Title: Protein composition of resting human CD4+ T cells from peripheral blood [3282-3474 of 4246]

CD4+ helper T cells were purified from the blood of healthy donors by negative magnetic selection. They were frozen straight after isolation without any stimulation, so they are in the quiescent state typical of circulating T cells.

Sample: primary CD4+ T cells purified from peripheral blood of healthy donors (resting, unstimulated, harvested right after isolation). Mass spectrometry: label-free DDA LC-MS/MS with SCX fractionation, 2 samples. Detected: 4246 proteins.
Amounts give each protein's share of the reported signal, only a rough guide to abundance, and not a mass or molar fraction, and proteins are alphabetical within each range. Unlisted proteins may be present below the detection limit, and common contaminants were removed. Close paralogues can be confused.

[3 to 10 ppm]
ABD12_HUMANLysophosphatidylserinelipaseA (Lysophosphatidylserine lipase ABHD12); ABRX1_HUMANBRCA1-AcomplexsubunitAbraxas1 (BRCA1-A complex subunit Abraxas 1); AFG2H_HUMANATPasefamilyprotein2homolog (ATPase family protein 2 homolog); Aftiphilin; APAF_HUMANApoptoticprotease-activatingfa (Apoptotic protease-activating factor 1); APBB1_HUMANAmyloid-betaA4precursorprotei (Amyloid-beta A4 precursor protein-binding family B member 1); APC7_HUMANAnaphase-promotingcomplexsubun (Anaphase-promoting complex subunit 7); APOL2_HUMANApolipoproteinL2 (Apolipoprotein L2); BAZ1A_HUMANBromodomainadjacenttozincfing (Bromodomain adjacent to zinc finger domain protein 1A); BIRC6_HUMANBaculoviralIAPrepeat-containi (Baculoviral IAP repeat-containing protein 6); BRD1_HUMANBromodomain-containingprotein1 (Bromodomain-containing protein 1); Cactin; Caspase-4; CBP_HUMANCREB-bindingprotein (CREB-binding protein); CC90B_HUMANCoiled-coildomain-containingp (Coiled-coil domain-containing protein 90B, mitochondrial); CCR7_HUMANC-Cchemokinereceptortype7 (C-C chemokine receptor type 7); CCZ1B_HUMANVacuolarfusionproteinCCZ1homo (Vacuolar fusion protein CCZ1 homolog B); CHMP5_HUMANChargedmultivesicularbodyprot (Charged multivesicular body protein 5); CIAO3_HUMANCytosoliciron-sulfurassemblyc (Cytosolic iron-sulfur assembly component 3); CMS1_HUMANProteinCMSS1 (Protein CMSS1); CNOT7_HUMANCCR4-NOTtranscriptioncomplexs (CCR4-NOT transcription complex subunit 7); COMD5_HUMANCOMMdomain-containingprotein5 (COMM domain-containing protein 5); COMD8_HUMANCOMMdomain-containingprotein8 (COMM domain-containing protein 8); Consortin; Coronin-1B; Coronin-1C; COX20_HUMANCytochromecoxidaseassemblypro (Cytochrome c oxidase assembly protein COX20, mitochondrial).
CP250_HUMANCentrosome-associatedproteinC (Centrosome-associated protein CEP250); CRCM1_HUMANCalciumrelease-activatedcalci (Calcium release-activated calcium channel protein 1); CRTC2_HUMANCREB-regulatedtranscriptionco (CREB-regulated transcription coactivator 2); Cullin-7; DDAH2_HUMANN(G) (N(G),N(G)-dimethylarginine dimethylaminohydrolase 2); DDX55_HUMANATP-dependentRNAhelicaseDDX55 (ATP-dependent RNA helicase DDX55); Derlin-2; Desmoglein-1; DSC1_HUMANDesmocollin-1 (Desmocollin-1); DUS12_HUMANDualspecificityproteinphospha (Dual specificity protein phosphatase 12); EFNMT_HUMANeEF1AlysineandN-terminalmethy (eEF1A lysine and N-terminal methyltransferase); EFTS_HUMANElongationfactorTs (Elongation factor Ts, mitochondrial); Elongin-A; Epsin-1; EXOC5_HUMANExocystcomplexcomponent5 (Exocyst complex component 5); F120B_HUMANConstitutivecoactivatorofpero (Constitutive coactivator of peroxisome proliferator-activated receptor gamma); FAF1_HUMANFAS-associatedfactor1 (FAS-associated factor 1); FCSD1_HUMANF-BARanddoubleSH3domainsprote (F-BAR and double SH3 domains protein 1); Filaggrin-2; FNBP4_HUMANFormin-bindingprotein4 (Formin-binding protein 4); G45IP_HUMANGrowtharrestandDNAdamage-indu (Growth arrest and DNA damage-inducible proteins-interacting protein 1); Gamma-parvin; GFAP_HUMANGlialfibrillaryacidicprotein (Glial fibrillary acidic protein); GGPPS_HUMANGeranylgeranylpyrophosphatesy (Geranylgeranyl pyrophosphate synthase); GMEB1_HUMANGlucocorticoidmodulatoryeleme (Glucocorticoid modulatory element-binding protein 1); GNS_HUMANN-acetylglucosamine-6-sulfatase (N-acetylglucosamine-6-sulfatase); GPTC8_HUMANGpatchdomain-containingprotei (G patch domain-containing protein 8).
GSTT1_HUMANGlutathioneS-transferasetheta (Glutathione S-transferase theta-1); H7C471 (TBC1 domain family member 10A); HELZ2_HUMANHelicasewithzincfingerdomain2 (Helicase with zinc finger domain 2); Hexokinase-2; HSF1_HUMANHeatshockfactorprotein1 (Heat shock factor protein 1); I2BPL_HUMANProbableE3ubiquitin-proteinli (Probable E3 ubiquitin-protein ligase IRF2BPL); IMA5_HUMANImportinsubunitalpha-5 (Importin subunit alpha-5); Importin-9; INP5K_HUMANInositolpolyphosphate5-phosph (Inositol polyphosphate 5-phosphatase K); K1143_HUMANUncharacterizedproteinKIAA114 (Uncharacterized protein KIAA1143); KHDC4_HUMANKHhomologydomain-containingpr (KH homology domain-containing protein 4); KS6B1_HUMANRibosomalproteinS6kinasebeta- (Ribosomal protein S6 kinase beta-1); LAGE3_HUMANEKC/KEOPScomplexsubunitLAGE3 (EKC/KEOPS complex subunit LAGE3); Latexin; LSM1_HUMANU6snRNA-associatedSm-likeprote (U6 snRNA-associated Sm-like protein LSm1); LTN1_HUMANE3ubiquitin-proteinligaseliste (E3 ubiquitin-protein ligase listerin); LYRM7_HUMANComplexIIIassemblyfactorLYRM7 (Complex III assembly factor LYRM7); MA2A1_HUMANAlpha-mannosidase2 (Alpha-mannosidase 2); MAIP1_HUMANm-AAAprotease-interactingprot (m-AAA protease-interacting protein 1, mitochondrial); MIC25_HUMANMICOScomplexsubunitMIC25 (MICOS complex subunit MIC25); MIER1_HUMANMesoderminductionearlyrespons (Mesoderm induction early response protein 1); MIO_HUMANGATORcomplexproteinMIOS (GATOR complex protein MIOS); MMAA_HUMANMethylmalonicaciduriatypeAprot (Methylmalonic aciduria type A protein, mitochondrial); MMTA2_HUMANMultiplemyelomatumor-associat (Multiple myeloma tumor-associated protein 2); MPP7_HUMANMAGUKp55subfamilymember7 (MAGUK p55 subfamily member 7); MRP_HUMANMARCKS-relatedprotein (MARCKS-related protein); MTHFS_HUMAN5-formyltetrahydrofolatecyclo (5-formyltetrahydrofolate cyclo-ligase).
MYO5A_HUMANUnconventionalmyosin-Va (Unconventional myosin-Va); NAKD2_HUMANNADkinase2 (NAD kinase 2, mitochondrial); Nardilysin; NDC1_HUMANNucleoporinNDC1 (Nucleoporin NDC1); NDE1_HUMANNucleardistributionproteinnudE (Nuclear distribution protein nudE homolog 1); NDUV3_HUMANNADHdehydrogenase[ubiquinone] (NADH dehydrogenase [ubiquinone] flavoprotein 3, mitochondrial); NLRC3_HUMANNLRfamilyCARDdomain-containin (NLR family CARD domain-containing protein 3); NPA1P_HUMANNucleolarpre-ribosomal-associ (Nucleolar pre-ribosomal-associated protein 1); NSD3_HUMANHistone-lysineN-methyltransfer (Histone-lysine N-methyltransferase NSD3); NUDC3_HUMANNudCdomain-containingprotein3 (NudC domain-containing protein 3); NUP58_HUMANNucleoporinp58/p45 (Nucleoporin p58/p45); OAT_HUMANOrnithineaminotransferase (Ornithine aminotransferase, mitochondrial); ODFP2_HUMANOuterdensefiberprotein2 (Outer dense fiber protein 2); OFUT1_HUMANGDP-fucoseproteinO-fucosyltra (GDP-fucose protein O-fucosyltransferase 1); PAIP1_HUMANPolyadenylate-bindingprotein- (Polyadenylate-binding protein-interacting protein 1); PAPD1_HUMANPoly(A)RNApolymerase (Poly(A) RNA polymerase, mitochondrial); PARN_HUMANPoly(A)-specificribonucleasePA (Poly(A)-specific ribonuclease PARN); PCM1_HUMANPericentriolarmaterial1protein (Pericentriolar material 1 protein); PKHA1_HUMANPleckstrinhomologydomain-cont (Pleckstrin homology domain-containing family A member 1); PLAK_HUMANJunctionplakoglobin (Junction plakoglobin); Plastin-3; PPGB_HUMANLysosomalprotectiveprotein (Lysosomal protective protein); PUM2_HUMANPumiliohomolog2 (Pumilio homolog 2); RB15B_HUMANPutativeRNA-bindingprotein15B (Putative RNA-binding protein 15B); RBM4B_HUMANRNA-bindingprotein4B (RNA-binding protein 4B); RCC1L_HUMANRCC1-likeGexchangingfactor-li (RCC1-like G exchanging factor-like protein); RM22_HUMAN39SribosomalproteinL22 (39S ribosomal protein L22, mitochondrial).
RM46_HUMAN39SribosomalproteinL46 (39S ribosomal protein L46, mitochondrial); RMD3_HUMANRegulatorofmicrotubuledynamics (Regulator of microtubule dynamics protein 3); RMP_HUMANUnconventionalprefoldinRPB5inte (Unconventional prefoldin RPB5 interactor 1); RPAP1_HUMANRNApolymeraseII-associatedpro (RNA polymerase II-associated protein 1); RPTOR_HUMANRegulatory-associatedproteino (Regulatory-associated protein of mTOR); RSBNL_HUMANLysine-specificdemethylaseRSB (Lysine-specific demethylase RSBN1L); RT16_HUMAN28SribosomalproteinS16 (28S ribosomal protein S16, mitochondrial); RT23_HUMAN28SribosomalproteinS23 (28S ribosomal protein S23, mitochondrial); RT30_HUMAN39SribosomalproteinS30 (39S ribosomal protein S30, mitochondrial); RTF2_HUMANReplicationterminationfactor2 (Replication termination factor 2); RYR2_HUMANRyanodinereceptor2 (Ryanodine receptor 2); SCC4_HUMANMAU2chromatidcohesionfactorhom (MAU2 chromatid cohesion factor homolog); SEC62_HUMANTranslocationproteinSEC62 (Translocation protein SEC62); SLAF6_HUMANSLAMfamilymember6 (SLAM family member 6); SMYD3_HUMANHistone-lysineN-methyltransfe (Histone-lysine N-methyltransferase SMYD3); Spindlin-1; ST38L_HUMANSerine/threonine-proteinkinas (Serine/threonine-protein kinase 38-like); SYNM_HUMANProbableasparagine--tRNAligase (Probable asparagine--tRNA ligase, mitochondrial); TATD3_HUMANPutativedeoxyribonucleaseTATD (Putative deoxyribonuclease TATDN3); TBC13_HUMANTBC1domainfamilymember13 (TBC1 domain family member 13); TIGAR_HUMANFructose-2 (Fructose-2,6-bisphosphatase TIGAR); TMED1_HUMANTransmembraneemp24domain-cont (Transmembrane emp24 domain-containing protein 1); TMLH_HUMANTrimethyllysinedioxygenase (Trimethyllysine dioxygenase, mitochondrial); TMM70_HUMANTransmembraneprotein70 (Transmembrane protein 70, mitochondrial); TNIP1_HUMANTNFAIP3-interactingprotein1 (TNFAIP3-interacting protein 1); TRI26_HUMANTripartitemotif-containingpro (Tripartite motif-containing protein 26); TTC27_HUMANTetratricopeptiderepeatprotei (Tetratricopeptide repeat protein 27).
UB2D2_HUMANUbiquitin-conjugatingenzymeE2 (Ubiquitin-conjugating enzyme E2 D2); UNG_HUMANUracil-DNAglycosylase (Uracil-DNA glycosylase); VAMP3_HUMANVesicle-associatedmembranepro (Vesicle-associated membrane protein 3); VPS39_HUMANVam6/Vps39-likeprotein (Vam6/Vps39-like protein).

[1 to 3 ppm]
AASD1_HUMANAlanyl-tRNAeditingproteinAars (Alanyl-tRNA editing protein Aarsd1); AEDO_HUMAN2-aminoethanethioldioxygenase (2-aminoethanethiol dioxygenase); AKNA_HUMANMicrotubuleorganizationprotein (Microtubule organization protein AKNA); ALG1_HUMANChitobiosyldiphosphodolicholbe (Chitobiosyldiphosphodolichol beta-mannosyltransferase); ARL3_HUMANADP-ribosylationfactor-likepro (ADP-ribosylation factor-like protein 3); ARMC6_HUMANArmadillorepeat-containingpro (Armadillo repeat-containing protein 6); ATD3B_HUMANATPasefamilyAAAdomain-contain (ATPase family AAA domain-containing protein 3B); CHM2B_HUMANChargedmultivesicularbodyprot (Charged multivesicular body protein 2b); CKLF7_HUMANCKLF-likeMARVELtransmembraned (CKLF-like MARVEL transmembrane domain-containing protein 7); CLAP1_HUMANCLIP-associatingprotein1 (CLIP-associating protein 1); CLASR_HUMANCLK4-associatingserine/argini (CLK4-associating serine/arginine rich protein); CP054_HUMANTransmembraneproteinC16orf54 (Transmembrane protein C16orf54); CSTOS_HUMANProteinCUSTOS (Protein CUSTOS); CY24B_HUMANCytochromeb-245heavychain (Cytochrome b-245 heavy chain); Cytohesin-4; EXOG_HUMANNucleaseEXOG (Nuclease EXOG, mitochondrial); FA32A_HUMANProteinFAM32A (Protein FAM32A); GOGA4_HUMANGolginsubfamilyAmember4 (Golgin subfamily A member 4); HEM3_HUMANPorphobilinogendeaminase (Porphobilinogen deaminase); HM20A_HUMANHighmobilitygroupprotein20A (High mobility group protein 20A); I2BP1_HUMANInterferonregulatoryfactor2-b (Interferon regulatory factor 2-binding protein 1); KSYK_HUMANTyrosine-proteinkinaseSYK (Tyrosine-protein kinase SYK).
LFG3_HUMANProteinlifeguard3 (Protein lifeguard 3); MSH3_HUMANDNAmismatchrepairproteinMsh3 (DNA mismatch repair protein Msh3); N4BP1_HUMANNEDD4-bindingprotein1 (NEDD4-binding protein 1); NACC1_HUMANNucleusaccumbens-associatedpr (Nucleus accumbens-associated protein 1); NFL_HUMANNeurofilamentlightpolypeptide (Neurofilament light polypeptide); NIBL1_HUMANNiban-likeprotein1 (Niban-like protein 1); Ninein; ORC5_HUMANOriginrecognitioncomplexsubuni (Origin recognition complex subunit 5); P5CR3_HUMANPyrroline-5-carboxylatereduct (Pyrroline-5-carboxylate reductase 3); PDPK1_HUMAN3-phosphoinositide-dependentp (3-phosphoinositide-dependent protein kinase 1); PEX16_HUMANPeroxisomalmembraneproteinPEX (Peroxisomal membrane protein PEX16); PI42B_HUMANPhosphatidylinositol5-phospha (Phosphatidylinositol 5-phosphate 4-kinase type-2 beta); PIP30_HUMANPSME3-interactingprotein (PSME3-interacting protein); PRP39_HUMANPre-mRNA-processingfactor39 (Pre-mRNA-processing factor 39); PSMG1_HUMANProteasomeassemblychaperone1 (Proteasome assembly chaperone 1); RBBP6_HUMANE3ubiquitin-proteinligaseRBBP (E3 ubiquitin-protein ligase RBBP6); RBGP1_HUMANRabGTPase-activatingprotein1 (Rab GTPase-activating protein 1); REPS1_HUMANRalBP1-associatedEpsdomain-co (RalBP1-associated Eps domain-containing protein 1); RIR1_HUMANRibonucleoside-diphosphateredu (Ribonucleoside-diphosphate reductase large subunit); RT4I1_HUMANReticulon-4-interactingprotei (Reticulon-4-interacting protein 1, mitochondrial); SARM1_HUMANSterilealphaandTIRmotif-conta (Sterile alpha and TIR motif-containing protein 1); SETD3_HUMANActin-histidineN-methyltransf (Actin-histidine N-methyltransferase).
SMAL1_HUMANSWI/SNF-relatedmatrix-associa (SWI/SNF-related matrix-associated actin-dependent regulator of chromatin subfamily A-like protein 1); SYAM_HUMANAlanine--tRNAligase (Alanine--tRNA ligase, mitochondrial); Syntaxin-11; TAF10_HUMANTranscriptioninitiationfactor (Transcription initiation factor TFIID subunit 10); TOM6_HUMANMitochondrialimportreceptorsub (Mitochondrial import receptor subunit TOM6 homolog); TTC4_HUMANTetratricopeptiderepeatprotein (Tetratricopeptide repeat protein 4); UBP16_HUMANUbiquitincarboxyl-terminalhyd (Ubiquitin carboxyl-terminal hydrolase 16); UBP48_HUMANUbiquitincarboxyl-terminalhyd (Ubiquitin carboxyl-terminal hydrolase 48); VP37B_HUMANVacuolarproteinsorting-associ (Vacuolar protein sorting-associated protein 37B); WDR55_HUMANWDrepeat-containingprotein55 (WD repeat-containing protein 55).